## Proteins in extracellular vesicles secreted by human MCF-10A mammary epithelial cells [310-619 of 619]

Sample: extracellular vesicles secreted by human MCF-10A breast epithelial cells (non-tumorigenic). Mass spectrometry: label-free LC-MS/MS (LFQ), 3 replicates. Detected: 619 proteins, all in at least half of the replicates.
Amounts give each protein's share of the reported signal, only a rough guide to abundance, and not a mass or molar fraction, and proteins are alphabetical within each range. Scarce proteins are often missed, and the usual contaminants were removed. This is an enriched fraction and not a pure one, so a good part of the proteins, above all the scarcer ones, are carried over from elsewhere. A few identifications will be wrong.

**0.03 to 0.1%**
Alpha-actinin-1 (ACTN1): known location: cytoplasm and cytoskeleton; Adenosylhomocysteinase (AHCY): known location: cytoplasm and melanosome; Adenylate kinase 2, mitochondrial (AK2): known location: mitochondrion; Alpha-aminoadipic semialdehyde dehydrogenase (ALDH7A1): known location: cytoplasm and cytosol; 4-trimethylaminobutyraldehyde dehydrogenase (ALDH9A1): known location: cytoplasm and cytosol; Fructose-bisphosphate aldolase C (ALDOC); Annexin A7 (ANXA7); AP-2 complex subunit alpha-1 (AP2A1): known location: cell membrane and membrane; ADP-ribosylation factor 4 (ARF4): known location: Golgi and membrane; V-type proton ATPase catalytic subunit A (ATP6V1A): known location: cytoplasm and cytosol; V-type proton ATPase subunit G 1 (ATP6V1G1/ATP6V1G2): known location: apical cell membrane; BAR/IMD domain-containing adapter protein 2 (BAIAP2): known location: cytoplasm and membrane; eIF5-mimic protein 2 (BZW1); Complement C3 (C3): known location: secreted and cell surface; Calcium-binding protein 39 (CAB39): known location: cytoplasm; Peripheral plasma membrane protein CASK (CASK): known location: nucleus and cytoplasm; Carbonyl reductase [NADPH] 1 (CBR1): known location: cytoplasm; T-complex protein 1 subunit epsilon (CCT5): known location: cytoplasm and cytoskeleton; Hsp90 co-chaperone Cdc37 (CDC37): known location: cytoplasm; Calcineurin B homologous protein 1 (CHP1): known location: nucleus and cytoplasm; Clusterin (CLU): known location: secreted and cytoplasm; Copine-3 (CPNE3): known location: nucleus and cytoplasm; Cathepsin D (CTSD): known location: lysosome and melanosome; Protein CutA (CUTA); Disco-interacting protein 2 homolog B (DIP2B): known location: cell projection and dendrite; Dipeptidyl peptidase 3 (DPP3): known location: cytoplasm and cytosol; Desmoglein-2 (DSG2): known location: cell membrane and cell junction; Desmoplakin (DSP): known location: cell junction and desmosome; Elongation factor 1-delta (EEF1D): known location: nucleus.
Eukaryotic translation initiation factor 2 subunit 3B (EIF2S3B/EIF2S3); Farnesyl pyrophosphate synthase (FDPS): known location: cytoplasm; Glycine--tRNA ligase (GARS1): known location: cytoplasm and cell projection; Stalled ribosome sensor GCN1 (GCN1): known location: cytoplasm; Glutaredoxin-1 (GLRX): known location: cytoplasm; Guanine nucleotide-binding protein G(q) subunit alpha (GNAQ): known location: cell membrane and Golgi; Glutathione peroxidase 1 (GPX1): known location: cytoplasm and mitochondrion; Histone H4 (H4C1): known location: nucleus and chromosome; Hepatoma-derived growth factor (HDGF): known location: nucleus and cytoplasm; Heterogeneous nuclear ribonucleoproteins C1/C2 (HNRNPC/HNRNPCL4/HNRNPCL1/…): known location: nucleus; Heat shock 70 kDa protein 4 (HSPA4): known location: cytoplasm; Basement membrane-specific heparan sulfate proteoglycan core protein (HSPG2): known location: secreted and extracellular space; Integrin alpha-2 (ITGA2): known location: membrane; Laminin subunit beta-1 (LAMB1): known location: secreted and extracellular space; Galectin-1 (LGALS1): known location: secreted and extracellular space; Galectin-3 (LGALS3): known location: cytoplasm and nucleus; Protein lin-7 homolog C (LIN7C): known location: cell membrane and basolateral cell membrane; Leukotriene A-4 hydrolase (LTA4H): known location: cytoplasm; Mitogen-activated protein kinase 1 (MAPK1): known location: cytoplasm and cytoskeleton; Malate dehydrogenase, mitochondrial (MDH2): known location: mitochondrion; MTOR-associated protein MEAK7 (MEAK7): known location: membrane and cytoplasm; MOB kinase activator 1A (MOB1A/MOB1B); Metallothionein-1X (MT1X); Myosin regulatory light chain 12A (MYL12A/MYL12B/MYL9); Nascent polypeptide-associated complex subunit alpha (NACA): known location: cytoplasm and nucleus; N-acetylneuraminate-9-phosphate synthase (NANS); Nck-associated protein 1 (NCKAP1): known location: cell membrane and cell projection; Proliferation-associated protein 2G4 (PA2G4): known location: cytoplasm and nucleus; Platelet-activating factor acetylhydrolase IB subunit beta (PAFAH1B1): known location: cytoplasm and cytoskeleton.
Parkinson disease protein 7 (PARK7): known location: cell membrane and cytoplasm; InaD-like protein (PATJ): known location: cell junction and tight junction; Poly(rC)-binding protein 2 (PCBP2/PCBP3): known location: nucleus and cytoplasm; Phosphoglucomutase-1 (PGM1): known location: cytoplasm; Plakophilin-3 (PKP3): known location: nucleus and cell junction; Prostasin (PRSS8): known location: cell membrane and secreted; Proteasome subunit alpha type-1 (PSMA1): known location: cytoplasm and nucleus; Proteasome subunit alpha type-3 (PSMA3): known location: cytoplasm and nucleus; Proteasome subunit alpha type-7 (PSMA7/PSMA8): known location: cytoplasm and nucleus; Proteasome activator complex subunit 2 (PSME2); Prothymosin alpha (PTMA): known location: nucleus; Glycogen phosphorylase, brain form (PYGB); Ras-related protein Rab-10 (RAB10): known location: cytoplasmic vesicle membrane and Golgi; Ras-related protein Rab-11B (RAB11B): known location: recycling endosome membrane and cytoplasmic vesicle; Ras-related protein Rab-1B (RAB1B/RAB1C): known location: cytoplasm and membrane; Small ribosomal subunit protein RACK1 (RACK1): known location: cell membrane and cytoplasm; Ribonuclease inhibitor (RNH1): known location: cytoplasm and nucleus; Protein XRP2 (RP2): known location: cell membrane and cell projection; Large ribosomal subunit protein uL1 (RPL10A): known location: cytoplasm; Large ribosomal subunit protein uL5 (RPL11): known location: nucleus and nucleolus; Large ribosomal subunit protein uL22 (RPL17): known location: cytoplasm; Large ribosomal subunit protein uL14 (RPL23): known location: cytoplasm; Large ribosomal subunit protein uL3 (RPL3/RPL3L): known location: nucleus and nucleolus; Large ribosomal subunit protein uL30 (RPL7): known location: cytoplasm; Large ribosomal subunit protein P1 (RPLP1); Small ribosomal subunit protein eS28 (RPS28): known location: cytoplasm and cytosol; Small ribosomal subunit protein eS6 (RPS6): known location: cytoplasm and nucleus; Small ribosomal subunit protein eS8 (RPS8): known location: cytoplasm and membrane; Small ribosomal subunit protein uS2 (RPSA/RPSA2): known location: cell membrane and cytoplasm.
Adapter SH3BGRL (SH3BGRL): known location: cytoplasm and cytosol; SH3 domain-binding glutamic acid-rich-like protein 3 (SH3BGRL3): known location: cytoplasm and cytosol; Large neutral amino acids transporter small subunit 1 (SLC7A5): known location: apical cell membrane and cell membrane; Synaptosomal-associated protein 23 (SNAP23): known location: cell membrane and synapse; Superoxide dismutase [Mn], mitochondrial (SOD2): known location: mitochondrion; Spectrin beta chain, non-erythrocytic 1 (SPTBN1): known location: cytoplasm and cytoskeleton; Putative protein FAM10A4 (ST13P4/ST13/ST13P5): known location: cytoplasm; Stress-induced-phosphoprotein 1 (STIP1): known location: cytoplasm and nucleus; Tumor protein D54 (TPD52L2); Ubiquitin-conjugating enzyme E2 variant 1 (UBE2V1): known location: nucleus; Ubiquitin carboxyl-terminal hydrolase 5 (USP5): known location: cytoplasm and stress granule; WD repeat-containing protein 1 (WDR1): known location: cytoplasm and cytoskeleton; Tyrosine-protein kinase Yes (YES1/SRC): known location: cell membrane and cytoplasm.

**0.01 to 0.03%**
Alanine--tRNA ligase, cytoplasmic (AARS1): known location: cytoplasm and nucleus; Alpha-centractin (ACTR1A): known location: cytoplasm and cytoskeleton; Disintegrin and metalloproteinase domain-containing protein 17 (ADAM17): known location: cell membrane; Adhesion G protein-coupled receptor E5 (ADGRE5): known location: cell membrane and secreted; Afadin (AFDN): known location: cell junction and adherens junction; Agrin (AGRN): known location: secreted and extracellular space; Aldehyde dehydrogenase family 16 member A1 (ALDH16A1); AP-1 complex subunit beta-1 (AP1B1): known location: Golgi and cytoplasmic vesicle.
ADP-ribosylation factor 6 (ARF6): known location: cytoplasm and cytosol; V-type proton ATPase subunit E 1 (ATP6V1E1): known location: apical cell membrane and cytoplasmic vesicle; Calcyclin-binding protein (CACYBP): known location: nucleus and cytoplasm; Calcium/calmodulin-dependent protein kinase type II subunit delta (CAMK2D): known location: cell membrane and sarcolemma; Caveolin-1 (CAV1): known location: Golgi and cell membrane; Lymphocyte function-associated antigen 3 (CD58): known location: cell membrane; CUB domain-containing protein 1 (CDCP1): known location: cell membrane and secreted; Charged multivesicular body protein 1a (CHMP1A): known location: cytoplasm and endosome membrane.
Charged multivesicular body protein 2b (CHMP2B): known location: cytoplasm and cytosol; UMP-CMP kinase (CMPK1): known location: nucleus and cytoplasm; CKLF-like MARVEL transmembrane domain-containing protein 6 (CMTM6): known location: cell membrane and early endosome membrane; Coatomer subunit beta (COPB1): known location: cytoplasm and Golgi; Coatomer subunit gamma-1 (COPG1/COPG2): known location: cytoplasm and Golgi; Copine-1 (CPNE1): known location: nucleus and cytoplasm; CYFIP-related Rac1 interactor B (CYRIB): known location: membrane and mitochondrion; Cysteine-rich tail protein 1 (CYSRT1): known location: cornified envelope.
Putative hydrolase DDAH2 (DDAH2): known location: cytoplasm and mitochondrion; DnaJ homolog subfamily A member 1 (DNAJA1): known location: membrane and cytoplasm; 5-hydroxymethyl-dUMP N-hydrolase (DNPH1): known location: cytoplasm and nucleus; Dynein light chain roadblock-type 1 (DYNLRB1/DYNLRB2): known location: cytoplasm and cytoskeleton; EH domain-containing protein 2 (EHD2): known location: cell membrane and membrane; Eukaryotic translation initiation factor 2 subunit 1 (EIF2S1): known location: cytoplasm and stress granule; Eukaryotic translation initiation factor 3 subunit F (EIF3F): known location: cytoplasm; Eukaryotic translation initiation factor 5A-1 (EIF5A/EIF5AL1): known location: cytoplasm and nucleus.
Bifunctional glutamate/proline--tRNA ligase (EPRS1): known location: cytoplasm and cytosol; Epidermal growth factor receptor kinase substrate 8 (EPS8): known location: cytoplasm and cell cortex; Enhancer of rudimentary homolog (ERH): known location: nucleus; Envoplakin (EVPL): known location: cell junction and desmosome; Tumor necrosis factor receptor superfamily member 6 (FAS): known location: cell membrane and membrane raft; Filamin-A (FLNA): known location: cytoplasm and cell cortex; Flotillin-2 (FLOT2): known location: cell membrane and membrane; Fibronectin (FN1): known location: secreted and extracellular space.
Fascin (FSCN1): known location: cytoplasm and cytosol; Rab GDP dissociation inhibitor alpha (GDI1): known location: cytoplasm and Golgi; GDP-L-fucose synthase (GFUS); Glycolipid transfer protein (GLTP): known location: cytoplasm; Guanine nucleotide-binding protein G(s) subunit alpha isoforms XLas (GNAS): known location: cell membrane and apical cell membrane; Glutathione S-transferase omega-1 (GSTO1): known location: cytoplasm and cytosol; Histidine--tRNA ligase, cytoplasmic (HARS1): known location: cytoplasm; Heterogeneous nuclear ribonucleoprotein K (HNRNPK): known location: cytoplasm and nucleus.
Endoplasmin (HSP90B1): known location: endoplasmic reticulum and sarcoplasmic reticulum lumen; Endoplasmic reticulum chaperone BiP (HSPA5): known location: endoplasmic reticulum and melanosome; Immunoglobulin superfamily member 8 (IGSF8): known location: cell membrane; Interleukin-18 (IL18): known location: cytoplasm and cytosol; Importin-9 (IPO9): known location: cytoplasm and nucleus; Integrin alpha-5 (ITGA5): known location: cell membrane and cell junction; Integrin alpha-V (ITGAV): known location: cell membrane and cell junction; Kinesin-1 heavy chain (KIF5B): known location: cytoplasm and cytoskeleton.
Kynureninase (KYNU): known location: cytoplasm and cytosol; Laminin subunit alpha-5 (LAMA5): known location: secreted and extracellular space; Laminin subunit beta-2 (LAMB2): known location: secreted and extracellular space; Laminin subunit beta-3 (LAMB3): known location: secreted and extracellular space; Laminin subunit gamma-1 (LAMC1): known location: secreted and extracellular space; Laminin subunit gamma-2 (LAMC2): known location: secreted and extracellular space; LIM and SH3 domain protein 1 (LASP1): known location: cytoplasm and cell cortex; LIM and senescent cell antigen-like-containing domain protein 1 (LIMS1): known location: cell junction and focal adhesion.
Tyrosine-protein kinase Lyn (LYN): known location: cell membrane and nucleus; Microtubule-associated protein RP/EB family member 1 (MAPRE1): known location: cytoplasm and cytoskeleton; MARCKS-related protein (MARCKSL1): known location: cytoplasm and cytoskeleton; NADP-dependent malic enzyme (ME1): known location: cytoplasm; Myosin-10 (MYH10): known location: cell projection and lamellipodium; Nicotinamide phosphoribosyltransferase (NAMPT): known location: nucleus and cytoplasm; Nuclear ubiquitous casein and cyclin-dependent kinase substrate 1 (NUCKS1): known location: nucleus and chromosome; NudC domain-containing protein 1 (NUDCD1): known location: cytoplasm and nucleus.
ADP-sugar pyrophosphatase (NUDT5): known location: nucleus; Obg-like ATPase 1 (OLA1): known location: cytoplasm and nucleus; Osteoclast-stimulating factor 1 (OSTF1): known location: cytoplasm; Serine/threonine-protein kinase OSR1 (OXSR1): known location: cytoplasm; Protein kinase C and casein kinase substrate in neurons protein 3 (PACSIN3): known location: cytoplasm and cell membrane; Platelet-activating factor acetylhydrolase IB subunit alpha1 (PAFAH1B3): known location: cytoplasm; Bifunctional phosphoribosylaminoimidazole carboxylase/phosphoribosylaminoimidazole succinocarboxamide synthetase (PAICS); Protein disulfide-isomerase A3 (PDIA3): known location: endoplasmic reticulum and melanosome.
Protein disulfide-isomerase A6 (PDIA6): known location: endoplasmic reticulum and cell membrane; Xaa-Pro dipeptidase (PEPD); ATP-dependent 6-phosphofructokinase, platelet type (PFKP): known location: cytoplasm; Phosphopentomutase (PGM2): known location: cytoplasm and cytosol; Pleckstrin homology-like domain family A member 3 (PHLDA3): known location: cytoplasm and membrane; Phosphatidylinositol 4-kinase alpha (PI4KA): known location: cytoplasm and cell membrane; Urokinase plasminogen activator surface receptor (PLAUR): known location: cell membrane and cell projection; Perilipin-3 (PLIN3): known location: lipid droplet and endosome membrane.
Plastin-1 (PLS1): known location: cytoplasm and cell projection; Phospholipid scramblase 3 (PLSCR3): known location: mitochondrion and nucleus; Plexin-B2 (PLXNB2): known location: cell membrane; Inorganic pyrophosphatase (PPA1): known location: cytoplasm; Peptidyl-prolyl cis-trans isomerase B (PPIB): known location: virion and endoplasmic reticulum; Proteasome subunit beta type-2 (PSMB2): known location: cytoplasm and nucleus; Proteasome subunit beta type-3 (PSMB3): known location: cytoplasm and nucleus; Proteasome subunit beta type-6 (PSMB6): known location: cytoplasm and nucleus.
26S proteasome non-ATPase regulatory subunit 1 (PSMD1); 26S proteasome non-ATPase regulatory subunit 11 (PSMD11): known location: nucleus and cytoplasm; 26S proteasome non-ATPase regulatory subunit 12 (PSMD12); Prostaglandin reductase 1 (PTGR1): known location: cytoplasm; Glutamine--tRNA ligase (QARS1): known location: cytoplasm and cytosol; Ras-related protein Rab-13 (RAB13): known location: cell membrane and cytoplasmic vesicle membrane; Ras-related protein Rab-14 (RAB14): known location: recycling endosome and early endosome membrane; Ras-related protein Rab-27B (RAB27B): known location: membrane and late endosome.
Ras-related C3 botulinum toxin substrate 2 (RAC2): known location: cytoplasm; Rap1 GTPase-GDP dissociation stimulator 1 (RAP1GDS1): known location: cytoplasm and cytosol; Rho-related GTP-binding protein RhoF (RHOF): known location: cell membrane and cytoplasm; Rho-related GTP-binding protein RhoG (RHOG): known location: cell membrane; Large ribosomal subunit protein uL16 (RPL10/RPL10L): known location: cytoplasm; Large ribosomal subunit protein eL13 (RPL13): known location: cytoplasm; Large ribosomal subunit protein eL20 (RPL18A): known location: cytoplasm; Large ribosomal subunit protein eL28 (RPL28): known location: cytoplasm.
Large ribosomal subunit protein eL31 (RPL31): known location: cytoplasm; Large ribosomal subunit protein eL34 (RPL34): known location: cytoplasm and cytosol; Small ribosomal subunit protein uS15 (RPS13): known location: cytoplasm and nucleus; Small ribosomal subunit protein uS13 (RPS18): known location: cytoplasm; Small ribosomal subunit protein eS7 (RPS7): known location: cytoplasm and cytoskeleton; Small ribosomal subunit protein uS4 (RPS9): known location: cytoplasm and nucleus; Ribosome-binding protein 1 (RRBP1): known location: endoplasmic reticulum; RuvB-like 1 (RUVBL1): known location: nucleus and nucleoplasm.
Methanethiol oxidase (SELENBP1): known location: nucleus and cytoplasm; SERPINE1 mRNA-binding protein 1 (SERBP1): known location: cytoplasm and nucleus; Plasminogen activator inhibitor 2 (SERPINB2): known location: cytoplasm and secreted; S-phase kinase-associated protein 1 (SKP1); Monocarboxylate transporter 1 (SLC16A1): known location: cell membrane and basolateral cell membrane; STE20-like serine/threonine-protein kinase (SLK): known location: cytoplasm; Small integral membrane protein 5 (SMIM5): known location: membrane; Staphylococcal nuclease domain-containing protein 1 (SND1): known location: cytoplasm and nucleus.
Kunitz-type protease inhibitor 1 (SPINT1): known location: secreted and cytoplasm; Sorcin (SRI): known location: cytoplasm and sarcoplasmic reticulum membrane; Spermidine synthase (SRM); Suppressor of tumorigenicity 14 protein (ST14): known location: membrane; Threonine--tRNA ligase 1, cytoplasmic (TARS1): known location: cytoplasm; Transforming growth factor-beta-induced protein ig-h3 (TGFBI): known location: secreted and extracellular space; Protein-glutamine gamma-glutamyltransferase 2 (TGM2): known location: cytoplasm and cytosol; Tight junction protein 2 (TJP2): known location: cell junction and adherens junction.
Voltage-gated chloride channel TMC4 (TMC4): known location: membrane; Transmembrane channel-like protein 5 (TMC5): known location: membrane; Cell cycle control protein 50A (TMEM30A): known location: membrane and cell membrane; Toll-interacting protein (TOLLIP): known location: cytoplasm and endosome; Twinfilin-1 (TWF1): known location: cytoplasm and cytoskeleton; Ubiquitin-conjugating enzyme E2 K (UBE2K): known location: cytoplasm; Vasodilator-stimulated phosphoprotein (VASP): known location: cytoplasm and cytoskeleton; Vacuolar protein sorting-associated protein 26A (VPS26A): known location: cytoplasm and endosome membrane.
Y-box-binding protein 1 (YBX1): known location: cytoplasm and nucleus; Y-box-binding protein 3 (YBX3): known location: cytoplasm and nucleus; Palmitoyltransferase ZDHHC5 (ZDHHC5): known location: cell membrane and synapse.

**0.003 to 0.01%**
Multidrug resistance-associated protein 1 (ABCC1): known location: cell membrane and basolateral cell membrane; Aldehyde dehydrogenase family 3 member B1 (ALDH3B1/ALDH3B2): known location: cell membrane; Rabankyrin-5 (ANKFY1): known location: cytoplasm and endosome membrane; Annexin A6 (ANXA6): known location: cytoplasm and melanosome; Plasma membrane calcium-transporting ATPase 1 (ATP2B1): known location: cell membrane and basolateral cell membrane; BRISC and BRCA1-A complex member 2 (BABAM2): known location: cytoplasm and nucleus; Calnexin (CANX): known location: endoplasmic reticulum and mitochondrion; Caveolae-associated protein 2 (CAVIN2): known location: cytoplasm and cytosol.
CCN family member 1 (CCN1): known location: secreted; Charged multivesicular body protein 4a (CHMP4A): known location: cytoplasmic vesicle membrane and late endosome membrane; Calponin-2 (CNN2); Coatomer subunit alpha (COPA): known location: cytoplasm and Golgi; Coactosin-like protein (COTL1): known location: cytoplasm and cytoskeleton; Adapter molecule crk (CRK): known location: cytoplasm and cell membrane; Aspartate--tRNA ligase, cytoplasmic (DARS1): known location: cytoplasm and cytosol; ATP-dependent RNA helicase DDX3X (DDX3X/DDX3Y): known location: cell membrane and nucleus.
Protein diaphanous homolog 1 (DIAPH1): known location: cell membrane and cell projection; Disks large homolog 1 (DLG1): known location: cell membrane and basolateral cell membrane; Dedicator of cytokinesis protein 9 (DOCK9): known location: endomembrane system; Epidermal growth factor receptor (EGFR): known location: cell membrane and endoplasmic reticulum; Eukaryotic translation initiation factor 3 subunit B (EIF3B): known location: cytoplasm and stress granule; Eukaryotic translation initiation factor 3 subunit E (EIF3E): known location: cytoplasm and nucleus; Eukaryotic initiation factor 4A-III (EIF4A3): known location: nucleus and cytoplasm; Band 4.1-like protein 1 (EPB41L1): known location: cytoplasm and cytoskeleton.
Fermitin family homolog 2 (FERMT2): known location: cytoplasm and cell cortex; Peptidyl-prolyl cis-trans isomerase FKBP4 (FKBP4): known location: cytoplasm and cytosol; Tyrosine-protein kinase FRK (FRK): known location: cytoplasm and nucleus; FERM domain-containing protein 8 (FRMD8): known location: cytoplasm and cytosol; Heterogeneous nuclear ribonucleoproteins A2/B1 (HNRNPA2B1): known location: nucleus and nucleoplasm; Heterogeneous nuclear ribonucleoprotein U (HNRNPU): known location: nucleus and chromosome; Interleukin enhancer-binding factor 2 (ILF2): known location: nucleus and nucleolus; Kinectin (KTN1): known location: endoplasmic reticulum.
Laminin subunit alpha-3 (LAMA3): known location: secreted and extracellular space; Ly6/PLAUR domain-containing protein 3 (LYPD3): known location: cell membrane; Microtubule-associated protein 4 (MAP4): known location: cytoplasm and cytoskeleton; Melanotransferrin (MELTF): known location: cell membrane; Nicotinate phosphoribosyltransferase (NAPRT): known location: cytoplasm and cytosol; Ubiquitin thioesterase OTUB1 (OTUB1): known location: cytoplasm; Polyadenylate-binding protein 1 (PABPC1/PABPC3): known location: cytoplasm and stress granule; Protein-arginine deiminase type-2 (PADI2): known location: cytoplasm.
Plakophilin-2 (PKP2): known location: nucleus and cell junction; 1-phosphatidylinositol 4,5-bisphosphate phosphodiesterase beta-3 (PLCB3): known location: cytoplasm and membrane; Plexin-A1 (PLXNA1): known location: cell membrane; Purine nucleoside phosphorylase (PNP): known location: cytoplasm; 26S proteasome regulatory subunit 6A (PSMC3): known location: cytoplasm and nucleus; 26S proteasome regulatory subunit 8 (PSMC5): known location: cytoplasm and nucleus; RalBP1-associated Eps domain-containing protein 1 (REPS1): known location: membrane and clathrin-coated pit; Scaffold attachment factor B1 (SAFB/SAFB2): known location: nucleus.
Syndecan-4 (SDC4): known location: membrane and secreted; Protein SEC13 homolog (SEC13): known location: cytoplasmic vesicle and copii-coated vesicle membrane; Tyrosine-protein phosphatase non-receptor type substrate 1 (SIRPA): known location: membrane; 182 kDa tankyrase-1-binding protein (TNKS1BP1): known location: nucleus and cytoplasm; Trophoblast glycoprotein (TPBG): known location: cell membrane; Tripartite motif-containing protein 29 (TRIM29): known location: cytoplasm and lysosome; Tetraspanin-6 (TSPAN6): known location: membrane; Ubiquitin carboxyl-terminal hydrolase 14 (USP14): known location: cytoplasm and cell membrane.
Vesicle-associated membrane protein 8 (VAMP8): known location: lysosome and early endosome membrane; Vimentin (VIM): known location: cytoplasm and cytoskeleton; Zyxin (ZYX): known location: cytoplasm and cytoskeleton.

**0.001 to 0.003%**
Exocyst complex component 4 (EXOC4): known location: midbody and midbody ring; Non-histone chromosomal protein HMG-14 (HMGN1): known location: nucleus and cytoplasm; Rho-associated protein kinase 1 (ROCK1): known location: cytoplasm and cytoskeleton.

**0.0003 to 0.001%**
Eukaryotic translation initiation factor 4B (EIF4B).